NudC domain-containing protein 2 (Nudcd2), Mus musculus (entries 1 to 157 of 315)

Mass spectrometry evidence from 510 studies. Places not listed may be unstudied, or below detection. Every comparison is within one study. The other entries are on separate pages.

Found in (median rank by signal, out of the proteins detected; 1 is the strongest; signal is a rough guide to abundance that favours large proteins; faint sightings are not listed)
pluripotent stem cells [#590 of 7000 (1 study)]
CGR8 cells [#780 of 6000 (1 study)]
BMA3.1A7 cells [#820 of 5500 (1 study)]
neuroblastoma tumor [#1000 of 8200 (2 studies, 910 to 1100)]
pancreatic epithelial cells [#830 of 5400 (1 study)]
neural progenitor cells [#790 of 4600 (2 studies, 450 to 1100)]
pancreatic cancer organoids [#850 of 5100 (1 study)]
mammary tumor cells [#620 of 2700 (1 study)]
hematopoietic progenitor cells [#1000 of 6600 (1 study)]
mast cells [#1000 of 6600 (1 study)]
bone marrow inflammatory monocytes [#1000 of 6700 (1 study)]
Pfa1 cells [#820 of 4100 (1 study)]
immortalized bone marrow-derived macrophages [#860 of 4400 (5 studies, 830 to 1100)]
RAW264.7 cells [#930 of 5100 (4 studies, 840 to 1400)]
cancer-associated fibroblasts [#980 of 5500 (1 study)]
C2C12 myoblasts [#560 of 1700 (1 study)]
IMG microglial cells [#1200 of 7700 (2 studies, 1100 to 1300)]
retinal progenitor cells [#970 of 4700 (1 study)]
blood progenitor cells [#1300 of 8300 (1 study)]
CD8+ T cells [#1200 of 6600 (13 studies, middle half 890 to 2100)]
Hepa 1-6 cells [#1100 of 6100 (2 studies, 620 to 1600)]
gonadal adipose tissue [#1200 of 6400 (1 study)]
lung fibroblasts [#1300 of 7100 (1 study)]
BV-2 cells [#1200 of 6000 (5 studies, 590 to 1600)]
E0771 cells [#1200 of 6000 (1 study)]
leukemia stem cells [#1200 of 6100 (2 studies, 960 to 1400)]
pre-B cells [#850 of 3000 (2 studies, 740 to 960)]
pancreatic cancer cells [#1300 of 7100 (1 study)]
small cell lung cancer cells [#1200 of 5700 (1 study)]
tenocytes [#1300 of 6200 (1 study)]
bone marrow [#1400 of 7600 (2 studies, 1100 to 1700)]
T cells [#1400 of 6800 (2 studies, 1100 to 1600)]
mini-oocytes [#1300 of 6000 (1 study)]
posterior presomitic mesoderm [#1400 of 7400 (1 study)]
embryonic stem cells [#1200 of 5000 (25 studies, middle half 870 to 1400)]
J774A.1 cells [#1300 of 5900 (1 study)]
LM3 cells [#1300 of 5800 (1 study)]
peritoneal macrophages [#1400 of 6800 (1 study)]
skin fibroblasts [#1300 of 5400 (1 study)]
hematopoietic stem cells [#1300 of 5100 (2 studies, 920 to 1600)]
cardiac outflow tract [#1400 of 6200 (1 study)]
anterior presomitic mesoderm [#1500 of 7500 (1 study)]
Hoxb8-derived macrophages [#1300 of 5100 (2 studies, 830 to 1800)]
renal proximal tubule cells [#820 of 2000 (1 study)]
Paneth cells (Mus musculus with Salmonella enterica) [#1200 of 4600 (1 study)]
blastocyst [#1200 of 4300 (4 studies, 480 to 1900)]
Pfa1 embryonic fibroblasts [#800 of 1900 (1 study)]
large intestine [#1600 of 7300 (1 study)]
bEnd.3 cells [#1400 of 5300 (2 studies, 1000 to 1700)]
MEF cells [#1300 of 5100 (1 study)]
activated T cells [#900 of 2300 (1 study)]
gastruloids [#1300 of 5000 (1 study)]
somites [#1600 of 7500 (1 study)]
Ba/F3 cells [#1300 of 4900 (3 studies, 1300 to 3200)]
Paneth cells [#1300 of 4600 (1 study)]
reticulocytes [#840 of 1900 (1 study)]
cytotoxic T cells [#1600 of 6600 (5 studies, 500 to 2000)]
CD4+ T cells [#1600 of 6100 (7 studies, 740 to 3300)]
MPC3 cells [#1000 of 2500 (1 study)]
Neuro-2a cells [#1400 of 5200 (4 studies, 950 to 1900)]
CT26 cells [#920 of 2100 (1 study)]
lens fiber cells [#980 of 2300 (1 study)]
γδT17 cells [#1600 of 6100 (1 study)]
calvarial osteoblasts [#1400 of 4800 (1 study)]
Renca cells [#640 of 920 (1 study)]
thymus [#1900 of 7800 (3 studies, 1300 to 2000)]
sciatic nerve [#1700 of 6400 (5 studies, 1600 to 2200)]
preCFU-E bone marrow progenitors [#1400 of 4400 (1 study)]
iKras PDAC cells [#1500 of 5100 (1 study)]
AML12 cells [#1400 of 4100 (3 studies, 960 to 2000)]
pancreatic beta cells [#1100 of 2700 (2 studies, 530 to 1700)]
embryonic fibroblasts [#1500 of 4800 (26 studies, middle half 1300 to 1700)]
neocortex [#1600 of 5100 (1 study)]
NCU10K cells [#1400 of 3600 (1 study)]
cerebellum [#1900 of 6700 (4 studies, 1800 to 4400)]
primary hepatocytes [#1600 of 4900 (2 studies, 1200 to 2000)]
head [#1800 of 5800 (1 study)]
muscle [#1400 of 3500 (1 study)]
RAW264.7 cells (Mus musculus with Streptococcus suis) [#1300 of 2800 (1 study)]
Hoxb8 progenitor cells [#1600 of 4800 (1 study)]
late 2-cell embryo [#1700 of 5200 (2 studies, 1500 to 2000)]
muscle stem cells [#1900 of 5900 (2 studies, 1400 to 2300)]
natural killer cells [#1600 of 4600 (2 studies, 690 to 2600)]
late 1-cell embryo [#1800 of 5200 (2 studies, 1500 to 2100)]
Th2 cells [#2100 of 7200 (2 studies, 1300 to 2800)]
C2C12 cells [#1900 of 6100 (2 studies, 1200 to 2700)]
skin [#1800 of 5500 (2 studies, 1200 to 2400)]
MutuDC cells [#2000 of 6400 (1 study)]
glomerulus [#1900 of 6100 (3 studies, 1300 to 2800)]
bone marrow-derived macrophages [#1900 of 6100 (9 studies, middle half 1900 to 2400)]
Th17 cells [#1400 of 3100 (1 study)]
granulosa cells [#1400 of 3200 (1 study)]
morula [#1600 of 4300 (2 studies, 1600 to 1700)]
subcutaneous white adipose tissue [#2000 of 6100 (3 studies, 1300 to 2900)]
jejunum [#1900 of 5400 (3 studies, 1700 to 2100)]
primary myoblasts [#1800 of 5000 (2 studies, 1500 to 2100)]
preMegE bone marrow progenitors [#1700 of 4200 (1 study)]
neural stem cells [#1600 of 4000 (3 studies, 1400 to 3200)]
pancreas [#2100 of 7000 (3 studies, 1500 to 2500)]
embryonic cerebral cortex [#2000 of 6200 (2 studies, 1900 to 2100)]
macrophages [#1900 of 5500 (2 studies, 1500 to 2300)]
NIH-3T3 cells [#1800 of 4600 (8 studies, middle half 1600 to 1900)]
MII oocytes [#1900 of 5200 (2 studies, 1800 to 2000)]
small intestine [#1900 of 5200 (1 study)]
immortalized macrophages [#1600 of 3400 (2 studies, 1000 to 2100)]
epididymal white adipose tissue [#1900 of 4800 (5 studies, 1100 to 2500)]
ovary [#2200 of 6900 (2 studies, 1100 to 3300)]
LLC cells [#2000 of 5500 (1 study)]
intestine [#2400 of 7600 (3 studies, 2200 to 2600)]
intestinal organoids [#1900 of 4600 (3 studies, 1400 to 2700)]
3T3-L1 adipocytes [#1300 of 2200 (1 study)]
rectus femoris muscle [#1400 of 2700 (1 study)]
hypothalamus [#2200 of 6300 (5 studies, 1400 to 3300)]
inhibitory forebrain neurons [#1700 of 3800 (1 study)]
stomach [#2500 of 7700 (3 studies, 2000 to 2800)]
spleen [#2300 of 6600 (11 studies, middle half 2000 to 2800)]
embryo [#2100 of 5400 (2 studies, 1700 to 2400)]
kidney [#2300 of 6700 (11 studies, middle half 1500 to 3100)]
liver [#2100 of 5300 (63 studies, middle half 1700 to 2600)]
aorta [#2000 of 4600 (2 studies, 1600 to 2300)]
full-grown oocytes [#1800 of 3800 (2 studies, 1400 to 2200)]
prostate [#1600 of 3100 (2 studies)]
AML cells [#2200 of 5600 (1 study)]
paw skin [#2400 of 6900 (2 studies, 2000 to 2900)]
B16 cells [#2200 of 5600 (1 study)]
spleen T cells [#1700 of 3300 (1 study)]
lymph node T cells [#2500 of 7000 (1 study)]
astrocytes [#2500 of 6800 (2 studies, 1800 to 3100)]
reprogrammed hepatocytes [#1900 of 3800 (1 study)]
intestinal crypts [#1900 of 4100 (1 study)]
pericytes [#2100 of 5000 (1 study)]
mIMCD-3 cells [#2200 of 5100 (2 studies, 2100 to 2200)]
C2C12 myotubes [#1900 of 3800 (3 studies, 1500 to 2900)]
Y1 cells [#1800 of 3400 (1 study)]
RIL-175 cells [#1300 of 1900 (1 study)]
gonadal white adipocytes [#2700 of 7600 (1 study)]
cortical neurons (Mus musculus with West Nile virus) [#2100 of 4800 (1 study)]
splenic red pulp macrophages [#2500 of 6400 (1 study)]
subcutaneous adipose tissue [#2900 of 8700 (1 study)]
quadriceps muscle [#2000 of 4200 (2 studies, 1100 to 2900)]
oocytes [#2100 of 4700 (2 studies, 2100 to 2200)]
muscle satellite cells [#1600 of 2700 (1 study)]
1-cell embryo [#1600 of 2500 (1 study)]
MH22a cells [#2500 of 6300 (1 study)]
lung [#2600 of 6500 (12 studies, middle half 2200 to 3600)]
hippocampal neurons [#2800 of 7300 (2 studies, 2600 to 2900)]
kidney tubules [#2500 of 6100 (2 studies, 1700 to 3300)]
GT1-7 cells [#2000 of 3700 (1 study)]
B16-F10 cells [#2800 of 7400 (1 study)]
lung tumor [#2300 of 5000 (2 studies, 2100 to 2500)]
kidney glomerulus [#3100 of 8800 (1 study)]
back skin [#2000 of 3600 (1 study)]
marginal zone B cells [#2300 of 4900 (1 study)]
splenic marginal zone B cells [#2300 of 4900 (1 study)]
Hoxb8-FL cells [#1700 of 2600 (1 study)]
hepatocytes [#2500 of 5800 (4 studies, 1300 to 4400)]
heart [#2300 of 4700 (14 studies, middle half 1800 to 2700)]